**Interferon-gamma priming in human SNU-C5 colorectal cancer cells infected with an effector-deficient E. coli**

SNU-C5 colorectal cancer cells were primed with interferon-gamma or left unprimed, then infected for 2 hours with EPEC-0. EPEC-0 is an engineered enteropathogenic E. coli that lacks the injected effectors, including Tir. Interferon-gamma acts through JAK-STAT1 signalling to induce antigen-presentation and antimicrobial genes. The study found that such priming enhances Tir-triggered pyroptosis in intestinal epithelial cells.

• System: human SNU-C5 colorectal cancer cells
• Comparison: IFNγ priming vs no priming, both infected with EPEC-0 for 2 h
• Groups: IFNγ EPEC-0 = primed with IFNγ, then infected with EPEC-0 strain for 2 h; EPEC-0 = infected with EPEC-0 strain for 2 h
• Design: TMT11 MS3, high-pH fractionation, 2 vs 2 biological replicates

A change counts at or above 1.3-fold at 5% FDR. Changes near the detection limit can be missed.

Of 8138 proteins compared, 110 were higher and 7 lower in “IFNγ EPEC-0” than in “EPEC-0”.

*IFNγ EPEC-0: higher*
gene,protein name,matched species,factor,same direction in
HLA-DRA,"HLA class II histocompatibility antigen, DR alpha chain",Homo sapiens,210-fold,2/2
GBP1,Guanylate-binding protein 1,Homo sapiens,21-fold,2/2
XAF1,XIAP-associated factor 1,Homo sapiens,20-fold,2/2
CTSS,Cathepsin S,Homo sapiens,20-fold,2/2
CD74,HLA class II histocompatibility antigen gamma chain,Homo sapiens,12-fold,2/2
IFIT3,Interferon-induced protein with tetratricopeptide repeats 3,Homo sapiens,10-fold,2/2
MX1,Interferon-induced GTP-binding protein Mx1,Homo sapiens,8.6-fold,2/2
PSMB10,Proteasome subunit beta type-10,Homo sapiens,7.7-fold,2/2
WARS1,"Tryptophan--tRNA ligase, cytoplasmic",Homo sapiens,6.4-fold,2/2
IL32,Interleukin-32,Homo sapiens,6.2-fold,2/2
UBE2L6,Ubiquitin/ISG15-conjugating enzyme E2 L6,Homo sapiens,6.1-fold,2/2
NMI,N-myc-interactor,Homo sapiens,6-fold,2/2
TAP1,Antigen peptide transporter 1,Homo sapiens,5.9-fold,2/2
STAT1,Signal transducer and activator of transcription 1-alpha/beta,Homo sapiens,5.8-fold,2/2
C1R,Complement C1r subcomponent,Homo sapiens,5.4-fold,2/2
IFI35,Interferon-induced 35 kDa protein,Homo sapiens,5.3-fold,2/2
PARP9,Protein mono-ADP-ribosyltransferase PARP9,Homo sapiens,5-fold,2/2
TAP2,Antigen peptide transporter 2,Homo sapiens,4.7-fold,2/2
CEACAM1,Cell adhesion molecule CEACAM1,Homo sapiens,4.7-fold,2/2
HLA-H,"Putative HLA class I histocompatibility antigen, alpha chain H",Homo sapiens,4.5-fold,2/2
HLA-E,"HLA class I histocompatibility antigen, alpha chain E",Homo sapiens,4.3-fold,2/2
HLA-F,"HLA class I histocompatibility antigen, alpha chain F",Homo sapiens,4.3-fold,2/2
VAMP5,Vesicle-associated membrane protein 5,Homo sapiens,4.3-fold,2/2
ICAM1,Intercellular adhesion molecule 1,Homo sapiens,4.2-fold,2/2
DTX3L,E3 ubiquitin-protein ligase DTX3L,Homo sapiens,4.2-fold,2/2
PARP14,Protein mono-ADP-ribosyltransferase PARP14,Homo sapiens,4.2-fold,2/2
IRF1,Interferon regulatory factor 1,Homo sapiens,4.1-fold,2/2
PSMB9,Proteasome subunit beta type-9,Homo sapiens,4-fold,2/2
HLA-C,"HLA class I histocompatibility antigen, C alpha chain",Homo sapiens,3.8-fold,2/2
APOL2,Apolipoprotein L2,Homo sapiens,3.6-fold,2/2
DDX60,Probable ATP-dependent RNA helicase DDX60,Homo sapiens,3.4-fold,2/2
TAPBP,Tapasin,Homo sapiens,3.3-fold,2/2
ISG20,Interferon-stimulated gene 20 kDa protein,Homo sapiens,3.3-fold,2/2
lacI,Lactose operon repressor,Escherichia coli,3.1-fold,2/2
SP110,Sp110 nuclear body protein,Homo sapiens,3-fold,2/2
HLA-A,"HLA class I histocompatibility antigen, A alpha chain",Homo sapiens,3-fold,2/2
UBA7,Ubiquitin-like modifier-activating enzyme 7,Homo sapiens,2.9-fold,2/2
TLR3,Toll-like receptor 3,Homo sapiens,2.9-fold,2/2
B2M,Beta-2-microglobulin,Homo sapiens,2.9-fold,2/2
WDR25,WD repeat-containing protein 25,Homo sapiens,2.9-fold,2/2
TRIM15,E3 ubiquitin-protein ligase TRIM15,Homo sapiens,2.9-fold,2/2
PSMB8,Proteasome subunit beta type-8,Homo sapiens,2.6-fold,2/2
CD274,Programmed cell death 1 ligand 1,Homo sapiens,2.5-fold,2/2
IFIT1,Antiviral innate immune response effector IFIT1,Homo sapiens,2.5-fold,2/2
TRIM21,E3 ubiquitin-protein ligase TRIM21,Homo sapiens,2.5-fold,2/2
VSNL1,Visinin-like protein 1,Homo sapiens,2.4-fold,2/2
HPCAL4,Hippocalcin-like protein 4,Homo sapiens,2.4-fold,2/2
IFIH1,Interferon-induced helicase C domain-containing protein 1,Homo sapiens,2.4-fold,2/2
HELZ2,3'-5' exoribonuclease HELZ2,Homo sapiens,2.4-fold,2/2
RIGI,Antiviral innate immune response receptor RIG-I,Homo sapiens,2.2-fold,2/2
CMPK2,"UMP-CMP kinase 2, mitochondrial",Homo sapiens,2.2-fold,2/2
KLF4,Krueppel-like factor 4,Homo sapiens,2.2-fold,2/2
ISG15,Ubiquitin-like protein ISG15,Homo sapiens,2.2-fold,2/2
DDX60L,Probable ATP-dependent RNA helicase DDX60-like,Homo sapiens,2.2-fold,2/2
RNF213,E3 ubiquitin-protein ligase RNF213,Homo sapiens,2.1-fold,2/2
ACSL5,Long-chain-fatty-acid--CoA ligase 5,Homo sapiens,2.1-fold,2/2
IFI30,Gamma-interferon-inducible lysosomal thiol reductase,Homo sapiens,2.1-fold,2/2
PSME2,Proteasome activator complex subunit 2,Homo sapiens,2.1-fold,2/2
MUC1,Mucin-1,Homo sapiens,2.1-fold,2/2
IFIT5,Interferon-induced protein with tetratricopeptide repeats 5,Homo sapiens,2-fold,2/2
IFITM3,Interferon-induced transmembrane protein 3,Homo sapiens,2-fold,2/2
CASP7,Caspase-7,Homo sapiens,2-fold,2/2
APOBEC3G,DNA dC->dU-editing enzyme APOBEC-3G,Homo sapiens,2-fold,2/2
SP140L,Nuclear body protein SP140-like protein,Homo sapiens,2-fold,2/2
CASP4,Caspase-4,Homo sapiens,1.9-fold,2/2
ERAP1,Endoplasmic reticulum aminopeptidase 1,Homo sapiens,1.8-fold,2/2
TYMP,Thymidine phosphorylase,Homo sapiens,1.8-fold,2/2
yfdX,Protein YfdX,Escherichia coli,1.8-fold,2/2
PSME1,Proteasome activator complex subunit 1,Homo sapiens,1.8-fold,2/2
RHOBTB3,Rho-related BTB domain-containing protein 3,Homo sapiens,1.8-fold,2/2
PARP12,Protein mono-ADP-ribosyltransferase PARP12,Homo sapiens,1.8-fold,2/2
STAT3,Signal transducer and activator of transcription 3,Homo sapiens,1.8-fold,2/2
PLSCR1,Phospholipid scramblase 1,Homo sapiens,1.8-fold,2/2
STAT2,Signal transducer and activator of transcription 2,Homo sapiens,1.8-fold,2/2
CD40,Tumor necrosis factor receptor superfamily member 5,Homo sapiens,1.7-fold,2/2
NUB1,NEDD8 ultimate buster 1,Homo sapiens,1.7-fold,2/2
ZNFX1,NFX1-type zinc finger-containing protein 1,Homo sapiens,1.7-fold,2/2
OAS3,2'-5'-oligoadenylate synthase 3,Homo sapiens,1.7-fold,2/2
SP100,Nuclear autoantigen Sp-100,Homo sapiens,1.6-fold,2/2
TRAFD1,TRAF-type zinc finger domain-containing protein 1,Homo sapiens,1.6-fold,2/2
OGFR,Opioid growth factor receptor,Homo sapiens,1.6-fold,2/2
MVP,Major vault protein,Homo sapiens,1.6-fold,2/2
TRIM38,E3 ubiquitin-protein ligase TRIM38,Homo sapiens,1.6-fold,2/2
MT2A,Metallothionein-2,Homo sapiens,1.6-fold,2/2
OPTN,Optineurin,Homo sapiens,1.5-fold,2/2
SAMHD1,Deoxynucleoside triphosphate triphosphohydrolase SAMHD1,Homo sapiens,1.5-fold,2/2
GSDMD,Gasdermin-D,Homo sapiens,1.5-fold,2/2
CALCOCO2,Calcium-binding and coiled-coil domain-containing protein 2,Homo sapiens,1.5-fold,2/2
SLC25A22,Mitochondrial glutamate carrier 1,Homo sapiens,1.5-fold,2/2
CADPS2,Calcium-dependent secretion activator 2,Homo sapiens,1.5-fold,2/2
RAB19,Ras-related protein Rab-19,Homo sapiens,1.5-fold,2/2
LAP3,Cytosol aminopeptidase,Homo sapiens,1.5-fold,2/2
SAMD9,Sterile alpha motif domain-containing protein 9,Homo sapiens,1.4-fold,2/2
DNPEP,Aspartyl aminopeptidase,Homo sapiens,1.4-fold,2/2
CCDC71L,Coiled-coil domain-containing protein 71L,Homo sapiens,1.4-fold,2/2
TRIM56,E3 ubiquitin-protein ligase TRIM56,Homo sapiens,1.4-fold,2/2
PLAU,Urokinase-type plasminogen activator,Homo sapiens,1.4-fold,2/2
NT5C3A,Cytosolic 5'-nucleotidase 3A,Homo sapiens,1.4-fold,2/2
metQ,D-methionine-binding lipoprotein MetQ,Escherichia coli,1.4-fold,2/2
SOD2,"Superoxide dismutase [Mn], mitochondrial",Homo sapiens,1.4-fold,2/2
LYSMD2,LysM and putative peptidoglycan-binding domain-containing protein 2,Homo sapiens,1.4-fold,2/2
CIR1,Corepressor interacting with RBPJ 1,Homo sapiens,1.4-fold,2/2
CD47,Leukocyte surface antigen CD47,Homo sapiens,1.4-fold,2/2
MYD88,Myeloid differentiation primary response protein MyD88,Homo sapiens,1.4-fold,2/2
BCAR3,Breast cancer anti-estrogen resistance protein 3,Homo sapiens,1.4-fold,2/2
RNF31,E3 ubiquitin-protein ligase RNF31,Homo sapiens,1.3-fold,2/2
ZC3HAV1,Zinc finger CCCH-type antiviral protein 1,Homo sapiens,1.3-fold,2/2
PRKD2,Serine/threonine-protein kinase D2,Homo sapiens,1.3-fold,2/2
MITD1,MIT domain-containing protein 1,Homo sapiens,1.3-fold,2/2
PARP4,Protein mono-ADP-ribosyltransferase PARP4,Homo sapiens,1.3-fold,2/2

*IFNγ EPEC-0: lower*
gene,protein name,factor,same direction in
SDC1,Syndecan-1,1.7-fold,2/2
PDCD4,Programmed cell death protein 4,1.6-fold,2/2
TMOD2,Tropomodulin-2,1.5-fold,2/2
HGFAC,Hepatocyte growth factor activator serine protease,1.4-fold,2/2
POMP,Proteasome maturation protein,1.4-fold,2/2
GALNT5,Polypeptide N-acetylgalactosaminyltransferase 5,1.3-fold,2/2
PADI1,Protein-arginine deiminase type-1,1.3-fold,2/2

The increases form a classic interferon-gamma response: MHC class II (HLA-DRA with its chaperone CD74 and cathepsin S), MHC class I chains, the peptide transporters TAP1 and TAP2, the immunoproteasome subunits PSMB9 and PSMB10, STAT1, IRF1 and guanylate-binding protein 1. Caspase-4, the lipopolysaccharide sensor behind the pyroptosis studied here, is also modestly higher. HLA-DRA is barely detected without priming, so its very large ratio reflects induction from near background.